## Chlorocebus sabaeus TMEM120A – Transmembrane protein 120A

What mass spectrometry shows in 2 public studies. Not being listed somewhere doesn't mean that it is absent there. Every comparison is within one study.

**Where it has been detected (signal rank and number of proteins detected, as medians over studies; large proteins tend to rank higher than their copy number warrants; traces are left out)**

Vero E6 cells (Chlorocebus sabaeus with Severe acute respiratory syndrome coronavirus 2) [#4100 of 6100 (1 study)]
COS-7 cells [#4700 of 7900 (1 study)]
Vero E6 cells [#4200 of 6100 (1 study)]